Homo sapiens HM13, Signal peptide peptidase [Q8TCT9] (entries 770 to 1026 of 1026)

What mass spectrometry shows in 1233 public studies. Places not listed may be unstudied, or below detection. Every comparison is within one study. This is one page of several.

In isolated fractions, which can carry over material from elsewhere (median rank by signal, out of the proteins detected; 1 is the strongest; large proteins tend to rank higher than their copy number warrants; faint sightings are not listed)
- myoblasts, membranes	no. 400 of 3000 (1 study)
- HT-1197 cells, amyloid fraction	no. 290 of 1500 (1 study)
- SH-SY5Y cells, plasma membrane	no. 510 of 4600 (1 study)
- HF-TERT fibroblasts, cell surface (Homo sapiens with human cytomegalovirus)	no. 310 of 1700 (1 study)
- myeloma cell lines, cell surface	no. 220 of 850 (1 study)
- RPE1 cells, DNA-protein cross-links	no. 360 of 2200 (1 study)
- engineered vascular tissue, soluble extract	no. 700 of 8100 (1 study)
- DOK cells, migrasomes	no. 370 of 2300 (1 study)
- neuroblastoma xenograft, plasma membrane	no. 510 of 4300 (1 study)
- SH-SY5Y cells, extracellular neuromelanin-like granules	no. 340 of 1900 (1 study)
- L363 cells, cell surface	no. 440 of 3000 (1 study)
- NB-EBC1 cells, plasma membrane	no. 570 of 5000 (1 study)
- vascular smooth muscle cells, extracellular vesicles	no. 500 of 3900 (1 study)
- SK-BR-3 cells, membranes	no. 410 of 2500 (1 study)
- HAP1 cells, mitochondria	no. 440 of 2700 (1 study)
- HCT116 cells, membranes	no. 510 of 3800 (1 study)
- HUVEC, extracellular matrix deposit	no. 360 of 1700 (1 study)
- pancreatic cancer cell lines, nucleus	no. 470 of 2800 (1 study)
- NGP cells, plasma membrane	no. 670 of 5500 (1 study)
- HCT116 cells, nucleus	no. 620 of 4700 (1 study)
- HEK293 cells, exported nanoparticle-condensate complexes	no. 460 of 2500 (1 study)
- Kelly cells, plasma membrane	no. 540 of 3400 (1 study)
- PC-3 cells, membranes	no. 630 of 4600 (1 study)
- MDA-MB-231 cells, extracellular vesicles	no. 420 of 2000 (1 study)
- NLF cells, plasma membrane	no. 620 of 4300 (1 study)
- virions (Zaire ebolavirus with Homo sapiens)	no. 540 of 3300 (1 study)
- adipocytes, mitochondria	no. 420 of 2000 (1 study)
- appendix, lysosome-enriched fraction	no. 440 of 2100 (1 study)
- umbilical vein endothelial cells, mitochondria	no. 520 of 2900 (1 study)
- SK-N-AS cells, plasma membrane	no. 630 of 4400 (1 study)
- engineered vascular tissue, ECM-enriched extract (guanidine)	no. 870 of 7800 (1 study)
- fibroblasts, mitochondria	no. 480 of 2300 (1 study)
- K562 cells, lysosomal insoluble fraction	no. 590 of 3600 (1 study)
- AMO-1 cells, cell surface	no. 520 of 2600 (3 studies, 150 to 590)
- HEK293T cells, mitochondria	no. 550 of 2800 (2 studies, 540 to 550)
- Caco-2 cells, membranes	no. 530 of 2600 (1 study)
- IMR-90 cells, insoluble fraction	no. 890 of 7300 (1 study)
- IMR-5 cells, plasma membrane	no. 700 of 4500 (1 study)
- SH-SY5Y cells, cell surface	no. 510 of 2300 (1 study)
- U2OS cells, nucleus	no. 600 of 3100 (1 study)
- K562 cells, mitochondria insoluble fraction	no. 560 of 2700 (1 study)
- U2OS cells, mitochondrial membranes	no. 670 of 3600 (1 study)
- NCI-H358 tumoroids, extracellular matrix extract	no. 560 of 2500 (1 study)
- NBL-S cells, plasma membrane	no. 790 of 4800 (1 study)
- pancreatic cancer cell lines, culture medium	no. 480 of 1800 (1 study)
- SK-N-BE(2)-C cells, plasma membrane	no. 830 of 4900 (1 study)
- ARPE-19 cells, early endosomes	no. 600 of 2600 (1 study)
- umbilical vein endothelial cells, mitochondria (Homo sapiens with Acinetobacter baumannii)	no. 600 of 2600 (1 study)
- U2OS cells, mitochondria	no. 550 of 2100 (1 study)
- MDS-L cells, nucleus	no. 600 of 2400 (1 study)
- T128 cells, cell surface	no. 650 of 2800 (1 study)
- trophectoderm stem cells, nanovesicles	no. 560 of 2100 (1 study)
- MOLM-13 cells, mitochondria	no. 580 of 2100 (1 study)
- pancreatic cancer cell lines, cell surface	no. 780 of 3600 (1 study)
- KE-37 cells, centrosomes	no. 760 of 3000 (1 study)
- glomerulus, cellular fraction	no. 680 of 2300 (1 study)
- BV-173 cells, cell surface	no. 720 of 2500 (1 study)
- HEK293T cells, microsomes	no. 1200 of 6400 (1 study)
- HCT116 cells, mitochondria	no. 770 of 2700 (1 study)
- EBV B lymphoblastoid cells, cell surface	no. 780 of 2700 (1 study)
- ascites, extracellular vesicles	no. 830 of 2900 (1 study)
- retinal pigment epithelium, mitochondria-enriched fraction	no. 1000 of 4100 (1 study)
- foreskin fibroblasts, nucleus	no. 1100 of 4500 (1 study)
- liver, microsomes	no. 1100 of 3800 (1 study)
- kidney organoids, cellular fraction	no. 1200 of 4100 (1 study)
- fibroblasts, organelles	no. 1600 of 6700 (1 study)
- cerebral cortex, microvessels	no. 1700 of 6100 (1 study)
- fibroblasts, organelles (Homo sapiens with Murine respirovirus)	no. 1800 of 6700 (1 study)

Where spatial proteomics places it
- endoplasmic reticulum	Flp-In 293 cells, MRC-5 cells, fibroblasts, U2OS cells, liver, HEK293 cells, SGBS adipocytes, CFBE41o- cells, A549 cells

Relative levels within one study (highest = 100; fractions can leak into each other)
- central nervous system cancer cell lines 100, kidney cancer cell lines 95, thyroid cancer cells 92, ovary cancer cell lines 72, down to haematopoietic and lymphoid cancer cell lines 28
- HCC38 cells 100, HCC1419 cells 82, BT-20 cells 79, MDA-MB-157 cells 78, down to CAL-51 cells 51
- foreskin fibroblasts 100, embryoid bodies 47, induced pluripotent stem cells 45
- HT-29 cells 100, RKO cells 85, induced pluripotent stem cells 52
- foreskin fibroblasts 100, embryoid bodies 43, embryonic stem cells 43
- foreskin fibroblasts 100, embryonic stem cells 43, embryoid bodies 42
- A-498 cells 100, Caki-2 cells 65, ECRF24 cells 35, Caki-1 cells 32, down to ACHN cells 25
- BV-173 cells cell surface 100, EBV B lymphoblastoid cells cell surface 83, SUP-B15 cells cell surface 83, TOM-1 cells cell surface 55, down to BEL-1 cells cell surface 21
- U-937 cells 100, HL-60 cells 61, PL-21 cells 61, UT-7 cells 49, down to RS4;11 cells 15
- SK-MEL-3 cells 100, RPMI-7951 cells 80, SH-4 cells 57, G-361 cells 35, down to SK-MEL-1 cells 20
- SU.86.86 cells 100, KYSE-270 cells 40, COR-L24 cells 24, TT cells 18
- foreskin fibroblasts 100, 2102Ep cells 76, embryonic stem cells 32
- fractions of trophectoderm stem cells: nanovesicles 100, whole 48, extracellular vesicles 24
- SK-N-AS cells 100, CAL-33 cells 76, HEK293T cells 56, Jurkat cells 39
- U2OS cells 100, RPE1 cells 64, HCT116 cells 57, HEK293T cells 48
- HuH-6 cells 100, PLC/PRF/5 cells 99, SNU-387 cells 89, HepG2 cells 82, down to Hep3B cells 40
- SK-MEL-2 cells 100, NCI-H2030 cells 95, MCF7 cells 94, SK-MEL-147 cells 84, down to K562 cells 31
- MM.1S cells extracellular vesicles 100, U266 cells extracellular vesicles 26, H929 cells extracellular vesicles 16
- SW1990 cells 100, MIA PaCa-2 cells 50, AsPC-1 cells 45, Panc 10.05 cells 40, down to PANC-1 cells 32
- Huh-6 cells 100, PLC/PRF/5 cells 99, SNU-387 cells 88, HepG2 cells 81, down to Hep3B cells 40
- SK-OV-3 cells 100, CaOV3 cells 87, JHOC-5 cells 71, NIH:OVCAR-3 cells 66, down to A2780 cells 15
- fractions of HEK293T cells: REEP5-positive ER membrane vesicles 100, microsomes 6, whole 2
- fractions of HEK293T cells: SEC61b-positive ER membrane vesicles 100, microsomes 9, whole 3
- fractions of MDA-MB-231 cells: motile vesicles 100, large extracellular vesicles 63, blebbisomes 44, small extracellular vesicles 3

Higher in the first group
- human 1BR3-hTERT immortalized fibroblasts; 6 Gy irradiation (48 h) vs untreated, in PBRM1 knockout cells: 1.3x (n=2)
- human A375 melanoma cells; riboflavin-deficient vs 1 µM riboflavin medium, 144 h: 1.6x (n=5)
- human A673 Ewing sarcoma cells; 3D culture vs 2D adherent culture, control shGFP cells: 1.4x (n=3)
- human A673 Ewing sarcoma cells with doxycycline-inducible EWSR1-FLI1 shRNA; doxycycline-induced EWSR1-FLI1 knockdown vs untreated: 1.6x (n=3)
- adrenal gland tissue from children; adrenocortical tumour vs normal adrenal tissue: 1.5x (n=32)
- ascending colon biopsies from pediatric patients; Crohn's disease affected area vs control: 1.6x (n=32)
- ascending colon biopsies from pediatric patients; ulcerative colitis affected area vs control: 2x (n=30)
- ascending colon biopsies from pediatric patients; Crohn's disease affected area vs non-affected area: 1.8x (n=32)
- human ASC/TERT1 adipose-derived mesenchymal stem cells carrying an empty vector; osteogenic induction for 14 days vs growth medium (day 0), mock control cells: 4.8x (n=3)
- primary B cells isolated from human peripheral blood and cultured; EBV infection (7 days) vs uninfected: 1.3x (n=3)
- primary B cells isolated from human peripheral blood and cultured; EBV infection (14 days) vs uninfected: 1.5x (n=3)
- primary B cells isolated from human peripheral blood and cultured; EBV infection (28 days) vs uninfected: 1.8x (n=3)
- surgically resected breast tissue from patients with triple-negative breast cancer; triple-negative breast tumor vs matched adjacent non-tumor tissue: 2.1x (n=9)
- human BT-549 breast cancer cells vs human MCF-10A breast epithelial cells; BT-549 triple-negative breast cancer cells vs non-tumorigenic MCF-10A cells: 1.8x (n=9)
- human BxPC-3 pancreatic ductal adenocarcinoma cells; RS-35d (20 µM, 24 h) vs DMSO vehicle: 1.9x (n=3)
- human Caco-2 cells; TNFa-mix vs untreated: 1.5x (n=6)
- brain microvessels isolated from post-mortem human cortex; development group (neonates and infants) vs children and adults: 1.8x (n=10)
- extracellular vesicles isolated from the interstitium of human colon tissue; colon tumour vs non-tumour mucosa: 1.9x (n=10)
- human colon cancer epithelial cells in culture; PCM554 vs control: 1.7x (n=3)
- colorectal carcinoma tissue vs colorectal adenoma tissue; colorectal cancer vs adenoma: 1.6x (n=30)
- colorectal adenocarcinoma tissue of colorectal cancer patients vs colonic mucosa of colorectal cancer patients; colorectal adenocarcinoma vs matched benign colonic mucosa: 1.5x (n=15)
- 10-week cortical organoids differentiated from human induced pluripotent stem cells vs human induced pluripotent stem cells (UCLiOO017-A-1 line); cortical organoids (BrainPhys medium) vs undifferentiated iPSCs: 2.3x (n=3)
- cultured human cells (FamC set); Torin plus ATR inhibitor vs Torin alone: 1.4x (n=4)
- cultured human cells; STM METTL3 inhibitor vs DMSO: 1.4x (n=4)
- pan-cytokeratin-positive keratinocytes laser-microdissected from FFPE skin biopsies of people; toxic epidermal necrolysis vs healthy skin: 3.6x (n=5)
- frontal cortex tissue homogenates from human donors; Alzheimer's disease (Braak 4-6) vs non-demented controls (Braak 0-3): 1.5x (n=30)
- human gingival fibroblasts cultured in vitro; HSV-1 infection 48 h vs 0 h: 1.6x (n=3)
- human gingival fibroblasts cultured in vitro; HSV-1 infection 72 h vs 0 h: 1.6x (n=3)
- patient-derived GNS166 glioma stem cells cultured as adherent neural stem cell cultures; 5 µM FRB44 vs untreated: 2.2x (n=4)
- human HAP1 cells; IFNα2a vs untreated, in USP18 knockout: 1.7x (n=3)
- human HEK293T cells; MG132 vs DMSO in cysteine-free medium: 1.8x (n=4)
- human induced pluripotent stem cells undergoing hepatogenic differentiation; day 12 of HC3X differentiation vs day 0 undifferentiated: 3.2x (n=4)
- human induced pluripotent stem cells undergoing hepatogenic differentiation; day 20 of HC3X differentiation vs day 0 undifferentiated: 2x (n=4)
- human embryonic stem cell-derived skeletal muscle myotubes (GENEA016 line) differentiated in culture; follistatin vs untreated: 1.6x (n=3)
- human HFF-1 foreskin fibroblasts; HCMV infection (72 h) vs mock, in ZAP knockout cells: 1.6x (n=4)
- human HFFF-TERT fibroblasts, cell-surface glycoprotein enrichment; vaccinia virus infection (18 h) vs mock: 1.6x (n=2)
- human HT-1080 cells; PSTK knockout vs wild type: 1.5x (n=5)
- human HT-1080 cells; PSTK knockout vs wild type, both treated with BSO: 1.6x (n=5)
- human hTERT RPE-1 retinal pigment epithelial cells; ionizing radiation-induced senescence vs proliferating cells: 1.8x (n=4)
- human Huh7.5 hepatoma cells transduced with lentivirus; dengue virus 2 infection vs mock, in empty-vector control cells: 1.7x (n=5)
- NP-40-insoluble fraction of human IMR90 lung fibroblasts; replicative senescent vs proliferative, both ATP-supplemented: 2x (n=4)
- proliferative early-passage human IMR90 lung fibroblasts; Inflachromene (5 days) vs untreated: 1.6x (n=3)
- induced hepatocytes differentiated from human iPSCs in culture vs human induced pluripotent stem cells; induced hepatocytes vs iPSCs, both control: 1.6x (n=5)
- day-12 induced neurons derived from human H9 embryonic stem cells; Torin vs untreated, in quintuple ER-phagy receptor knockout: 1.4x (n=3)
- human H9 embryonic stem cell-derived induced neurons at day 20 of differentiation; ATG12 knockout vs wild type: 1.3x (n=4)
- human induced pluripotent stem cells 201B7 vs human dermal fibroblasts HDF1388 in culture; iPSC 201B7 vs parental dermal fibroblasts: 32x (n=3)
- infrarenal abdominal aorta tissue from human adults; aneurysm tissue without thrombus vs control aorta: 3.2x (n=5)
- laser-microdissected inner epidermis (excluding stratum corneum) of human skin biopsies; lesional vs non-lesional skin of psoriasis patients: 2x (n=8)
- laser-microdissected inner epidermis (excluding stratum corneum) of human skin biopsies; lesional psoriasis skin vs healthy control skin: 2.2x (n=8)
- small extracellular vesicles from the supernatant of human iPSC-derived astrocytes; TNFα and IL-1β stimulation (14 days) vs unstimulated: 2x (n=5)
- human Ff-I01 iPSCs differentiated into hepatocyte-like cells in 2D culture; day 4 of differentiation vs day 0 iPSCs: 3.6x (n=2)
- human Ff-I01 iPSCs differentiated into hepatocyte-like cells in 2D culture; day 7 of differentiation vs day 0 iPSCs: 3.1x (n=3)
- human Ff-I01 iPSCs differentiated into hepatocyte-like cells in 2D culture; day 9 of differentiation vs day 0 iPSCs: 2.5x (n=3)
- human Ff-I01 iPSCs differentiated into hepatocyte-like cells in 2D culture; day 11 of differentiation vs day 0 iPSCs: 3.1x (n=3); this study has 3 more such comparisons
- human K562 chronic myeloid leukemia cells and their imatinib-resistant derivative ImR; imatinib-resistant ImR vs parental K562, both drug-free: 1.6x (n=4)
- immortalized human KM155C25 skeletal muscle satellite cells; differentiation day 3 (72 h) vs proliferating myoblasts (day -1): 1.4x (n=3)
- immortalized human KM155C25 skeletal muscle satellite cells; differentiation day 4 (96 h) vs proliferating myoblasts (day -1): 1.4x (n=3)
- liver tissue of hepatocellular carcinoma patients; hepatocellular carcinoma tumor vs matched adjacent non-tumor tissue: 1.9x (n=8)
- RIPA-soluble protein fraction of human liver tissue; alcohol-related cirrhosis vs healthy liver: 1.5x (n=11)
- human LNCaP cells grown in charcoal-stripped serum medium; 10 nM R1881 vs ethanol vehicle: 2.1x (n=3)
- human LNCaP cells; compound T (48 h) vs DMSO: 2x (n=3)
- lung tissue of non-small cell lung cancer patients; lung tumor vs normal tumor-adjacent tissue: 1.8x (n=25)
- monocyte-derived myeloid cells from healthy human blood donors vs monocytes from healthy human blood donors; M1 macrophages vs monocytes: 3.9x (n=3)
- monocyte-derived myeloid cells from healthy human blood donors vs monocytes from healthy human blood donors; M2 macrophages vs monocytes: 3.2x (n=3)
- human MCF10A cells; TGF-β1 (10 days) vs untreated: 2.2x (n=2)
- human MCF-7 breast cancer cells; FGF2 (24 h) vs control: 1.6x (n=3)
- human MCF-7 breast cancer cells; FGF4 (24 h) vs control: 1.6x (n=3)
- human MDA-MB-231 breast cancer cells; palbociclib (7 days) vs DMSO, in serum-containing medium: 1.6x (n=2)
- human MDA-MB-231 breast cancer cells; palbociclib (7 days) vs DMSO, serum-free medium for the last 24 h: 1.5x (n=3)
- monocyte-derived myeloid cells from healthy human blood donors; CAF-induced MDSC vs immature dendritic cells: 2.1x (n=3)
- human pancreatic ductal adenocarcinoma cells; JWJ-01-306 (5 days) vs DMSO: 1.6x (n=3)
- pancreatic cells differentiated in vitro from human embryonic stem cell line HUES8; day 59 duct-like organoids vs day 13 pancreatic progenitors: 1.6x (n=3)
- human PaTu-8902 pancreatic cancer cells; 500 nM brequinar (7 days) vs DMSO: 1.5x (n=3)
- human PaTu-8902 pancreatic cancer cells; 5 uM brequinar (7 days) vs DMSO: 1.5x (n=3)
- human RPE1 cells arrested in G1 with palbociclib; palbociclib alone (enlarged) vs palbociclib plus Torin1 for 6 days: 1.5x (n=3)
- human SH-SY5Y neuroblastoma cells; retinoic acid in 10% FBS for 6 days vs undifferentiated: 2.8x (n=3)
- full-thickness skin biopsies from leg wounds of healthy older adults; 2 days after wounding vs 1 day after wounding: 2.1x (n=14)
- full-thickness skin biopsies from leg wounds of healthy older adults; 7 days after wounding vs 1 day after wounding: 2.2x (n=14)
- human SUM159 breast cancer cells; MZ1-resistant vs parental: 1.6x (n=4)
- human THP-1 cells; Semliki Forest virus infection vs mock: 1.6x (n=4)
- human CAPN2-knockout THP-1 cells; PMA (24 h) vs untreated, in CAPN2 knockout cells: 1.7x (n=4)
- PMA-differentiated human THP-1 macrophages vs human THP-1 cells; PMA-differentiated M0 macrophages vs undifferentiated THP-1 monocytes: 6.2x (n=3)
- human U1 promonocytic cells latently infected with HIV-1; prostratin vs untreated: 1.5x (n=3)
- human U251 glioblastoma cells under continuous temozolomide treatment; temozolomide for 6 days vs untreated: 1.6x (n=5)
- human UM-Chor1 chordoma cells expressing Cas9; TBXT-inhibiting DARPin D4 vs control DARPin E3_5, both with non-targeting sgRNA: 1.8x (n=3)
- human VCaP prostate cancer cells after 2 days in hormone-deprived medium; 1 nM R1881 for 28 h vs DMSO: 2x (n=3)

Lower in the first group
- human 22Rv1 prostate cancer cells vs human RWPE-1 benign prostate epithelial cells; 22Rv1 prostate cancer cells vs benign RWPE-1 cells, both in MEM: 2.4x (n=3)
- primary human brain astrocytes cultured from healthy cortical tissue; HIV-1 and SARS-CoV-2 co-infection vs mock: 1.3x (n=3)
- human Calu-3 cells; SARS-CoV-2 infection (24 h) vs mock: 1.3x (n=3)
- human cerebral organoids derived from stem cells; day 43 vs day 0 of differentiation: 1.7x (n=4)
- human cerebral organoids derived from stem cells; day 70 vs day 0 of differentiation: 1.8x (n=4)
- human cerebral organoids derived from stem cells; day 120 vs day 0 of differentiation: 2.2x (n=4)
- cultured human cells (FamC set); Torin vs DMSO: 1.3x (n=4)
- cultured human cells (FamB set); Torin vs DMSO: 1.3x (n=4)
- normal human dermal fibroblasts cultured in vitro; conversion into adipocyte-like cells vs non-converted fibroblasts: 1.6x (n=6)
- human neural stem cells differentiated in culture for 14 days vs human neural stem cells in culture; 14 days of differentiation (PBS) vs undifferentiated: 1.6x (n=3)
- human neocortex-derived neuroepithelial stem cell cultures; 120 days of differentiation vs undifferentiated stem cells: 1.6x (n=2)
- microdissected parenchymal regions of pancreas from pancreatic ductal adenocarcinoma patients; neoplastic parenchyma vs histologically healthy acinar parenchyma: 1.7x (n=9)
- human HT-29 colorectal adenocarcinoma cells; 25 µM mitragynine (24 h) vs DMSO vehicle: 3.5x (n=5)
- human HT-29 colorectal adenocarcinoma cells; 50 µM mitragynine (24 h) vs DMSO vehicle: 1.9x (n=5)
- human hiPSC-derived Ngn2-induced neurons vs human hiPSCs; Ngn2-induced neurons (18 days) vs hiPSCs: 1.6x (n=2)
- H9 human embryonic stem cells differentiating into induced neurons by NGN2 induction; day 6 vs day 0 of neuronal differentiation: 1.3x (n=2)
- H9 human embryonic stem cells differentiating into induced neurons by NGN2 induction; day 8 vs day 0 of neuronal differentiation: 1.7x (n=2)
- H9 human embryonic stem cells differentiating into induced neurons by NGN2 induction; day 10 vs day 0 of neuronal differentiation: 1.9x (n=2)
- H9 human embryonic stem cells differentiating into induced neurons by NGN2 induction; day 12 vs day 0 of neuronal differentiation: 1.7x (n=2)
- human iPSC-derived NGN2-induced glial-free excitatory neurons (igNeurons) differentiated from iPSCs; 9 days of differentiation vs undifferentiated iPSCs: 2x (n=3)
- human iPSC-derived NGN2-induced glial-free excitatory neurons (igNeurons) differentiated from iPSCs; day 40 neurons vs undifferentiated iPSCs: 2.4x (n=3)
- macrophages differentiated from human induced pluripotent stem cells; IFNγ plus LPS (48 h) vs untreated: 1.8x (n=3)
- human NGN3-inducible iPSC-derived neurons (NGN3m line) differentiated in culture; day 3 vs day 0 of doxycycline-induced NGN3 differentiation: 1.7x (n=3)
- human LM3 hepatocellular carcinoma cells; MALAT1 knockdown vs negative control: 1.5x (n=3)
- human MCF-7 breast cancer cells; human plasma-like medium vs conventional DMEM, both in 2D culture: 1.5x (n=4)
- human MKL-1 Merkel cell carcinoma cells; TA shRNA knockdown vs wild type (10 days): 1.5x (n=3)
- human MM.1S multiple myeloma cells; pomalidomide (24 h) vs DMSO: 1.6x (n=2)
- human MOLM-14 acute myeloid leukemia cells; 100 nM crenolanib vs DMSO control: 1.6x (n=3)
- human MOLM-14 acute myeloid leukemia cells; crenolanib plus HPI-1 combination vs DMSO control: 1.3x (n=3)
- extracellular vesicles secreted by human MOLM-14 acute myeloid leukemia cells; 100 nM crenolanib vs DMSO control: 1.4x (n=3)
- immortalized human skeletal muscle cells (7304.1 line) in differentiation medium vs immortalized human skeletal muscle cells (7304.1 line) in proliferation medium; differentiation medium vs proliferation medium: 1.8x (n=3)
- primary human myotubes differentiated in culture from skeletal muscle myoblasts in serum-free medium; day 10 vs day 1 of differentiation, with IGF1: 1.8x (n=4)
- formalin-fixed paraffin-embedded pancreas tissue from people; acinar cell carcinoma vs normal: 1.6x (n=9)
- formalin-fixed paraffin-embedded pancreas tissue from people; pancreatoblastoma vs normal: 3x (n=9)
- formalin-fixed paraffin-embedded pancreas tissue from people; pancreatic ductal adenocarcinoma vs normal: 1.9x (n=9)
- formalin-fixed paraffin-embedded pancreas tissue from people; pancreatoblastoma vs acinar cell carcinoma: 1.8x (n=10)
- neurons differentiated from human pluripotent stem cells; fragile X syndrome vs control: 2.7x (n=4)
- human SH-SY5Y neuroblastoma cells; differentiated vs undifferentiated, wild type: 1.5x (n=3)
- sonicate fluid from arthroplasty components removed at revision surgery from people; periprosthetic joint infection vs non-infectious arthroplasty failure: 2x (n=24)
- human SW620 colorectal adenocarcinoma cells vs human SW480 colorectal adenocarcinoma cells; SW620 vs SW480 cells: 1.5x (n=3)
- intact dorsal forebrain-enriched telencephalic organoids grown from human H9 embryonic stem cells; day 60 vs day 40: 1.5x (n=3)
- extracellular vesicles from human U266 multiple myeloma cells vs extracellular vesicles from human MM.1s multiple myeloma cells; U266 EVs vs MM.1s EVs: 3.9x (n=3)
- tissue-engineered human veins; reconditioning with whole blood vs decellularized: 1.6x (n=15)

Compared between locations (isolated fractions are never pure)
- Homo sapiens A549 cells; late vs early endosomes, infected without amphotericin B: 1.8x higher (n=3)
- Homo sapiens; blood outgrowth endothelial cells vs umbilical vein endothelial cells, both untreated: 1.7x higher (n=3)
- extracellular vesicles isolated by density gradient from postmortem brain tissue of individuals with Alzheimer's disease; density fraction 4 (endo-lysosomal-enriched EVs) vs fraction 1 (plasma membrane-enriched EVs): 2x higher (n=8)
- extracellular vesicles isolated by density gradient from postmortem brain tissue of individuals with Alzheimer's disease; density fraction 7 (mitochondria-enriched EVs) vs fraction 4 (endo-lysosomal-enriched EVs): 1.7x higher (n=8)
- archival FFPE triple-negative breast cancer tissue, laser-microdissected cellular neighborhoods; immune-enriched vs tumor-enriched cellular neighborhood: 2x higher (n=4)
- Homo sapiens culture medium; CAF secretome vs colorectal cancer cell secretome: 1.9x higher (n=9)
- Homo sapiens CD4+ T cells; membrane/organelle fraction vs cytosol, resting cells: 7x higher (n=3)
- cortical brain tissue of healthy adult humans; isolated cerebral vessels vs bulk cortical tissue: 5.5x higher (n=4)
- Homo sapiens cultured cells; nucleus vs cytoplasm in mock-infected cells: 4.8x lower (n=4)
- Homo sapiens; embryonic stem cells vs foreskin fibroblasts: 3x lower (n=3)
- laser-capture microdissected formalin-fixed lung tissue from humans; epithelium overlying fibroblastic foci vs IPF alveoli: 1.6x higher (n=11)
- Homo sapiens; fibroblasts vs embryonic stem cells: 3.1x higher (n=3)
- Homo sapiens; fibroblasts vs iPSCs: 2.2x higher (n=3)
- Homo sapiens; foreskin fibroblasts vs H9 embryonic stem cells: 2.3x higher (n=3)
- Homo sapiens; foreskin fibroblasts vs HS980 embryonic stem cells: 2.3x higher (n=3)
- Homo sapiens foreskin fibroblasts; nuclear vs cytoplasmic fraction, mock-infected: 2.5x lower (n=3)
- Homo sapiens HBMEC/ciB cells; plasma membrane vs crude membrane in HBMEC/ciB cells: 1.5x lower (n=3)
- Homo sapiens; immortalized HCMEC/D3 cells vs primary HBMVEC: 1.6x lower (n=3)
- human HEK293T cells expressing cleavable epitope-tagged SEC61b; microsomes vs cell lysate: 2.8x higher (n=3)
- Homo sapiens; HepG2 cells vs PH5CH hepatocytes: 2x higher (n=3)
- Homo sapiens; HT-29 cells vs iPSCs: 1.9x higher (n=3)
- Homo sapiens; Huh-7 Lunet hepatoma cells vs HEK293 cells: 3x higher (n=4)
- Homo sapiens; liver sinusoidal endothelial cells vs hepatocytes: 1.7x lower (n=3)
- Homo sapiens; MCF-7 vs HEK293 cells: 3.1x higher (n=3)
- extracellular vesicles from human MDA-MB-231 breast cancer cells; MoVes vs small EVs: 33x higher (n=3)
- Homo sapiens; monocytes vs CD8+ T cells: 2.9x higher (n=4)
- Homo sapiens; hSYN1::dTomato+ neurons vs SOX2::EGFP+ progenitors at day 40: 2.3x lower (n=3)
- Homo sapiens; PC3 vs 22RV1 cells, both vehicle controls in full medium: 3.4x higher (n=2)
- Homo sapiens; RKO cells vs iPSCs: 1.6x higher (n=3)
- human SW480 colorectal cancer cells; small membrane-bound remnants vs cell lysate: 1.9x higher (n=3)
- human SW620 colorectal cancer cells; small membrane-bound remnants vs cell lysate: 2x lower (n=3)
- Homo sapiens trophectoderm stem cells; extruded nanovesicles vs whole cell lysate: 1.7x higher (n=5)
- Homo sapiens trophectoderm stem cells; extracellular vesicles vs whole cell lysate: 1.9x lower (n=6)
- Homo sapiens; whole adipose tissue vs stromal vascular fraction: 1.5x lower (n=7)

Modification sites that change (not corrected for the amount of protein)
- K361 ubiquitination (GlyGly-Lys) (Q8TCT9): human A549-ACE2 cells; SARS-CoV-2 infection (24 h) vs mock: 2.2x higher (n=4)